## anp-1 – Aminopeptidase in Caenorhabditis elegans [Q1HB04]

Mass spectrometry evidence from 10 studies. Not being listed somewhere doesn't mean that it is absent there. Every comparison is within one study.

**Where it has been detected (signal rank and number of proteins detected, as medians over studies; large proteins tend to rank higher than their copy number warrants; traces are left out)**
adult worm	rank 800 of 1900 (1 study)
whole animal	rank 1500 of 5500 (2 studies, 1400 to 1600)
whole organism	rank 1600 of 4500 (5 studies, 600 to 3300)
young adult	rank 1700 of 4900 (1 study)

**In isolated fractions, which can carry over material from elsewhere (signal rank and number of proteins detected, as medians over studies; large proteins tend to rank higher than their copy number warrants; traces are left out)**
whole animal, polysomes	rank 810 of 2900 (1 study)

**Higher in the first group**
adult day 10 vs adult day 1, in single whole adult Caenorhabditis elegans worms: 2.3× (n=10)
adult day 5 vs adult day 1, in single whole adult Caenorhabditis elegans worms: 1.5× (n=11)
day 6 vs day 0, wild type, in insoluble protein aggregates from Caenorhabditis elegans: 1.8× (n=3)

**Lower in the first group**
vhl-1(ok161) mutant vs wild type, in young adult Caenorhabditis elegans worms: 1.9× (n=3)